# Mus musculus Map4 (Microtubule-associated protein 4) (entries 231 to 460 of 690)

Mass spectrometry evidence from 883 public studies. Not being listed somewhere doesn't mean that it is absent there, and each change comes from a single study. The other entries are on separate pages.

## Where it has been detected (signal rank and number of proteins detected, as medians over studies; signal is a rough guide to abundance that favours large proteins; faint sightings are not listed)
BMA3.1A7 cells  rank 960 of 5500 (1 study)
spleen  rank 1100 of 6600 (11 studies, middle half 630 to 1400)
CD4+ T cells  rank 1000 of 6100 (9 studies, middle half 850 to 1400)
iKras PDAC cells  rank 940 of 5100 (1 study)
subcutaneous adipose tissue  rank 1000 of 6200 (2 studies, 990 to 1100)
bone marrow pro/pre-B cells  rank 870 of 4200 (1 study)
colon  rank 790 of 3300 (12 studies, middle half 580 to 1100)
AML cells  rank 1100 of 5600 (1 study)
submandibular gland  rank 880 of 3900 (1 study)
Neuro-2a cells  rank 1000 of 5200 (4 studies, 630 to 4900)
tibialis anterior muscle  rank 630 of 2000 (3 studies, 580 to 1100)
cone photoreceptors  rank 480 of 1100 (1 study)
marginal zone B cells  rank 1000 of 4900 (1 study)
frontal cortex  rank 940 of 4200 (3 studies, 500 to 1200)
splenic marginal zone B cells  rank 1000 of 4900 (1 study)
blood plasma  rank 720 of 2400 (1 study)
cortex  rank 730 of 2500 (5 studies, 440 to 890)
skin  rank 750 of 2600 (4 studies, 310 to 1300)
retinal progenitor cells  rank 1000 of 4700 (1 study)
Hoxb8-derived macrophages  rank 1100 of 5100 (2 studies, 730 to 1400)
Y1 cells  rank 870 of 3400 (1 study)
intestinal smooth muscle  rank 470 of 960 (1 study)
kidney medullary cells  rank 990 of 4200 (1 study)
olfactory bulb  rank 920 of 3600 (3 studies, 860 to 1000)
hematopoietic stem cells  rank 1100 of 5100 (2 studies, 790 to 1400)
osteoclasts  rank 900 of 3400 (1 study)
pancreatic islets  rank 1200 of 5900 (5 studies, 540 to 2400)
cardiomyocytes  rank 660 of 1800 (3 studies, 260 to 710)
bone marrow-derived dendritic cells  rank 840 of 2900 (2 studies, 720 to 950)
RIL-175 cells  rank 680 of 1900 (1 study)
pancreatic epithelial cells  rank 1200 of 5400 (1 study)
lineage-negative bone marrow cells  rank 1000 of 4000 (1 study)
heart endothelial cells  rank 460 of 820 (1 study)
pancreas  rank 1300 of 7000 (3 studies, 270 to 2200)
colon (Mus musculus with Citrobacter rodentium)  rank 1100 of 4700 (1 study)
lung endothelial cells  rank 490 of 900 (1 study)
IMG microglial cells  rank 1500 of 7700 (2 studies, 1300 to 1600)
brown adipose tissue  rank 1100 of 4700 (8 studies, middle half 1000 to 1500)
N9 microglia  rank 1300 of 6300 (1 study)
monocytic MDSCs  rank 730 of 1900 (1 study)
motor cortex  rank 770 of 2100 (1 study)
nucleus accumbens  rank 710 of 1700 (4 studies, 620 to 860)
T-cell blasts  rank 1100 of 4100 (1 study)
pancreatic ductal adenocarcinoma xenograft (Homo sapiens with Mus musculus)  rank 930 of 2800 (1 study)
cornea  rank 590 of 1100 (1 study)
Ba/F3 cells  rank 1200 of 4900 (3 studies, 1000 to 1900)
jejunum  rank 1500 of 6700 (2 studies, 1000 to 1900)
dentate gyrus granule cell layer  rank 1100 of 3700 (1 study)
superior mesenteric artery  rank 910 of 2400 (1 study)
liver  rank 1300 of 4900 (81 studies, middle half 770 to 1600)
peritoneal macrophages  rank 1500 of 6800 (1 study)
synovial fluid  rank 830 of 2000 (1 study)
bone marrow-derived macrophages (Mus musculus with Mycobacterium avium)  rank 880 of 2100 (1 study)
RAW264.7 cells (Mus musculus with Streptococcus suis)  rank 1000 of 2800 (1 study)
bone marrow inflammatory monocytes  rank 1600 of 6700 (1 study)
trachea  rank 690 of 1300 (1 study)
skeletal muscle endothelial cells  rank 550 of 810 (1 study)
femur  rank 1200 of 3700 (2 studies, 690 to 1700)
mammary tumor cells  rank 1000 of 2800 (2 studies, 740 to 1300)
intestinal organoids  rank 1300 of 4600 (3 studies, 970 to 2200)
activated T cells  rank 970 of 2300 (1 study)
BV-2 cells  rank 1600 of 6200 (3 studies, 1300 to 2300)
ventral mesencephalon  rank 800 of 1500 (1 study)
J774A.1 cells  rank 1600 of 5900 (1 study)
gonadal white adipose tissue  rank 680 of 1000 (1 study)
kidney  rank 1600 of 5700 (21 studies, middle half 930 to 2000)
caudate putamen  rank 810 of 1500 (1 study)
intestinal crypts  rank 1300 of 3800 (2 studies, 930 to 1700)
adipose tissue  rank 1700 of 6500 (1 study)
small cell lung cancer cells  rank 1600 of 5700 (1 study)
naive CD4+ T cells  rank 1300 of 3500 (4 studies, 580 to 2000)
dorsal root ganglion macrophages  rank 950 of 1900 (1 study)
bone marrow  rank 1700 of 6200 (3 studies, 1400 to 2000)
lymph node fibroblastic reticular cells  rank 1200 of 2800 (1 study)
Pfa1 embryonic fibroblasts  rank 970 of 1900 (1 study)
intestinal epithelial cells  rank 1900 of 7300 (1 study)
colon enterocytes  rank 860 of 1500 (1 study)
medial prefrontal cortex  rank 1100 of 2400 (1 study)
medial forebrain bundle  rank 860 of 1500 (1 study)
splenic CD4+ T cells  rank 930 of 1700 (1 study)
pelvis  rank 1800 of 6100 (1 study)
preosteoclasts  rank 1700 of 5600 (1 study)
pre-B cells  rank 1300 of 3000 (2 studies, 890 to 1700)
immortalized bone marrow-derived macrophages  rank 1600 of 4400 (5 studies, 600 to 2100)
preMegE bone marrow progenitors  rank 1500 of 4200 (1 study)
colon crypt stem cells  rank 970 of 1600 (1 study)
tail tendon  rank 1200 of 2300 (1 study)
kidney tubules  rank 1900 of 6100 (2 studies, 1900 to 2000)
forearm bone  rank 2000 of 6400 (1 study)
bone marrow-derived dendritic cells (Mus musculus with Murine coronavirus)  rank 1300 of 2600 (1 study)
immortalized macrophages  rank 1500 of 3400 (2 studies, 700 to 2300)
calvaria  rank 1800 of 4600 (1 study)
colon absorptive progenitor cells  rank 1100 of 1600 (1 study)
blood myeloid cells  rank 2000 of 6000 (1 study)
lung neutrophils  rank 1700 of 4000 (2 studies, 660 to 2700)
prostate  rank 1500 of 3100 (2 studies, 1400 to 1600)
mIMCD-3 cells  rank 2000 of 5100 (2 studies, 740 to 3200)
leukemia stem cells  rank 2200 of 6100 (2 studies, 1700 to 2600)
saliva  rank 1500 of 2700 (1 study)
preCFU-E bone marrow progenitors  rank 1900 of 4400 (1 study)
cerebrospinal fluid  rank 1300 of 1900 (3 studies, 1100 to 1500)
liver-recruited macrophages  rank 2100 of 4600 (1 study)
MIN6 cells  rank 2300 of 5600 (2 studies, 880 to 3800)
Hoxb8-FL cells  rank 1600 of 2600 (1 study)
small intestine epithelium  rank 2100 of 4200 (2 studies, 1700 to 2500)
spleen T cells  rank 1900 of 3300 (1 study)
hematopoietic progenitor cells  rank 2700 of 6600 (1 study)
fetal liver HSPCs  rank 2000 of 3300 (1 study)
Hoxb8-derived neutrophils  rank 2400 of 3900 (1 study)
activated CD4+ T cells  rank 2700 of 4600 (2 studies, 2500 to 2800)
Hoxb8 progenitor cells  rank 2700 of 4800 (1 study)
splenic red pulp macrophages  rank 3400 of 6400 (1 study)
Paneth cells  rank 3100 of 4600 (1 study)
Paneth cells (Mus musculus with Salmonella enterica)  rank 3100 of 4600 (1 study)

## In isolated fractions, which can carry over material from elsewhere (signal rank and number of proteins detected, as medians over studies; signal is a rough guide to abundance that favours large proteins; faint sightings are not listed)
embryonic fibroblasts, chromatin gradient fraction 5  rank 31 of 570 (1 study)
primary myoblasts, cytoplasm  rank 83 of 3800 (1 study)
embryonic fibroblasts, membranes  rank 100 of 3700 (1 study)
embryonic fibroblasts, chromatin gradient fraction 4  rank 73 of 1900 (1 study)
gastrocnemius muscle, soluble fraction  rank 110 of 4300 (1 study)
MH-S cells, extracellular vesicles  rank 120 of 4300 (1 study)
retina outer nuclear layer, outer nuclear layer  rank 110 of 3200 (1 study)
embryonic fibroblasts, cytoplasm  rank 110 of 2000 (1 study)
heart left ventricle, soluble fraction  rank 160 of 3800 (1 study)
C2C12 cells, cytoplasm  rank 240 of 6900 (1 study)
cerebral cortex, synaptosomes  rank 200 of 4800 (3 studies, 20 to 1100)
iKras PDAC cells, OOPS organic phase  rank 150 of 2600 (1 study)
retina photoreceptor segments, photoreceptor segments  rank 170 of 3000 (1 study)
brain, membranes  rank 200 of 3900 (3 studies, 170 to 490)
lens, membranes  rank 58 of 330 (1 study)
bone marrow-derived dendritic cells, phagosomes  rank 160 of 2300 (1 study)
brain, peptide fraction (molecular weight cut-off filtrate)  rank 92 of 630 (1 study)
triceps brachii muscle, soluble fraction  rank 99 of 720 (1 study)
astrocytes, culture medium  rank 220 of 3400 (1 study)
brain, RNA-bound proteins (XRNAX)  rank 100 of 670 (1 study)
9091 pancreatic cancer cells, culture medium  rank 210 of 2700 (1 study)
lung, soluble fraction  rank 190 of 1900 (1 study)
lung, insoluble fraction  rank 210 of 2000 (1 study)
brain, synaptic vesicles  rank 280 of 3100 (1 study)
hippocampus, autophagic vesicles  rank 220 of 1800 (1 study)
brain endothelial cells, extracellular vesicles  rank 390 of 4900 (1 study)
iKras PDAC cells, RNA-bound proteins (OOPS interface)  rank 260 of 2200 (1 study)
skeletal muscle, cytosol  rank 220 of 1500 (1 study)
embryonic stem cells, nuclear extract  rank 330 of 3200 (2 studies, 300 to 360)
striatum, synaptic membranes  rank 320 of 3000 (1 study)
J774 macrophages, light membranes  rank 340 of 3100 (1 study)
bone marrow-derived macrophages, phagosomes  rank 280 of 2100 (1 study)
heart, decellularized extracellular matrix  rank 320 of 2600 (1 study)
stem cells, chromatin  rank 430 of 4600 (1 study)
sciatic nerve, myelin  rank 200 of 1000 (1 study)
cerebellum, synaptic membranes  rank 350 of 3000 (1 study)
liver, post-nuclear supernatant  rank 400 of 3800 (1 study)
tail tendon, high salt/SDS extract  rank 220 of 1100 (1 study)
testis, 80S ribosomes  rank 240 of 1400 (1 study)
skeletal muscle, soluble fraction  rank 360 of 3100 (1 study)
lung, integral membranes  rank 300 of 2200 (1 study)
cortical cultures, culture medium (Mus musculus with Human alphaherpesvirus 1)  rank 340 of 2600 (1 study)
prostate dorsolateral lobe, extracellular matrix  rank 240 of 1200 (1 study)
cortical cultures, culture medium  rank 340 of 2500 (1 study)
inferior colliculus, synaptosome-enriched P2 fraction  rank 470 of 4700 (1 study)
cerebral cortex, synaptoneurosomes  rank 530 of 5500 (2 studies, 440 to 620)
C2C12 myotubes, culture medium  rank 250 of 1200 (1 study)
spinal cord, insoluble fraction  rank 460 of 3800 (1 study)
hippocampus, cytosol  rank 660 of 7800 (1 study)
embryonic stem cells, nucleus  rank 490 of 4200 (3 studies, 310 to 760)
lung, nuclear extract  rank 650 of 7400 (1 study)
gonadal white adipocytes, culture medium  rank 650 of 6900 (1 study)
embryonic fibroblasts, chromatin gradient fraction 2  rank 360 of 1900 (1 study)
hippocampus, synaptosomes  rank 560 of 4800 (5 studies, 110 to 660)
pancreas, soluble fraction  rank 520 of 4000 (1 study)
heart, membranes  rank 510 of 3800 (2 studies, 510 to 520)
embryonic stem cells, cytosol  rank 480 of 3300 (1 study)
MIN6 cells, culture medium  rank 280 of 1100 (1 study)
cytotoxic T cells, culture medium  rank 270 of 1000 (1 study)
hippocampus, synaptic membranes  rank 470 of 2900 (1 study)
cortical neurons, membranes  rank 400 of 2100 (1 study)
GT1-7 cells, mitochondria  rank 520 of 3400 (1 study)
hippocampus, FACS-sorted mossy fiber synaptosomes  rank 440 of 2400 (1 study)
mesothelial cells, cytosol  rank 580 of 4200 (1 study)
pancreatic cancer cells, culture medium  rank 470 of 2800 (1 study)
brain and spinal cord, myelin  rank 600 of 4400 (1 study)
dental epithelium, nucleus  rank 410 of 2000 (1 study)
brain, synaptosomes  rank 390 of 1800 (1 study)
prefrontal cortex, synaptic membranes  rank 540 of 3100 (1 study)
bone marrow, cytoplasm  rank 860 of 7300 (1 study)
hippocampus, soluble fraction  rank 380 of 1500 (1 study)
striatum, synaptosomes  rank 890 of 7800 (1 study)
hepatocytes, culture medium  rank 380 of 1400 (1 study)
forebrain excitatory neurons, nucleus  rank 500 of 2100 (1 study)
hepatic stellate cells, cytosol  rank 620 of 3100 (1 study)
pachytene/diplotene/diakinesis spermatocytes, chromatin  rank 500 of 2000 (1 study)
GT1-7 cells, light organelle pellet  rank 660 of 3500 (1 study)
blood plasma, extracellular vesicles  rank 440 of 1500 (1 study)
cerebral cortex, cytosol  rank 1000 of 8200 (1 study)
small intestinal epithelial cells, cytosol  rank 800 of 4900 (1 study)
brain, synaptoneurosomes  rank 750 of 4300 (1 study)
cancer-associated fibroblasts, culture medium  rank 700 of 3400 (1 study)
primary hepatocytes, culture medium  rank 650 of 2900 (1 study)
MC38 cells, culture medium  rank 510 of 1800 (1 study)
C2C12 cells, nucleus  rank 940 of 5800 (1 study)
brain endothelial cells, culture medium  rank 560 of 2000 (1 study)
epiblast stem cells, chromatin  rank 800 of 4000 (1 study)
retina, membranes  rank 840 of 4200 (1 study)
cortical neuron neurites, neurites  rank 910 of 4500 (1 study)
RAW264.7 cells, phagosomes  rank 720 of 2800 (1 study)
pluripotent stem cells, chromatin  rank 1000 of 5600 (1 study)
brain, mitochondria  rank 680 of 2400 (1 study)
embryonic stem cells, mitotic chromosomes  rank 810 of 3100 (1 study)
8661 pancreatic cancer cells, culture medium  rank 760 of 2600 (1 study)
early differentiated embryonic stem cells, chromatin  rank 970 of 4200 (1 study)
tail tendon, soluble fraction  rank 770 of 2600 (1 study)
frontal cortex, synaptosomes  rank 830 of 3000 (1 study)
mesothelial cells, membranes  rank 1200 of 6000 (1 study)
synaptosomes  rank 840 of 3000 (1 study)
kidney, nuclear extract  rank 1400 of 7200 (1 study)
liver, cytoplasm  rank 1300 of 6600 (1 study)
bone marrow neutrophils, neutrophil extracellular traps  rank 1100 of 4600 (1 study)
embryonic stem cells, chromatin  rank 1600 of 7900 (1 study)
liver, nuclear extract  rank 1600 of 6500 (1 study)

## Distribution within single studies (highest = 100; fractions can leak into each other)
glomerular endothelial cells 100, podocytes 41, mesangial cells 37
skeletal muscle 100, spleen 78, cerebellum 63, lung 56, down to heart 37
brain 100, kidney 33, liver 29
thymus 100, spleen 77, lung 32
microglia 100, cultured microglia 33, BV-2 cells 5
brain 100, kidney 50, liver 46
heart 100, lung 94, skeletal muscle 89, subcutaneous white adipose tissue 63, down to bone marrow 11
sciatic nerve 100, dorsal root ganglion 35, dorsal spinal cord 18, paw skin 16
fractions of neural stem cells: cytosol 100, whole 57, nucleus 37
cerebellum 100, tectum 85, hippocampus 81, septum 80, down to frontal cortex 47
fractions of 4T1 cells: 2800 g pellet 100, large extracellular vesicles 100, blebbisomes 44, small extracellular vesicles 19

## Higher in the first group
Compound 27 Elovl1 inhibitor (7 days) vs vehicle [membrane fraction of bone marrow cells from INR leukemic mice co-cultured with bone marrow endothelial cells]: 1.7-fold (n=3)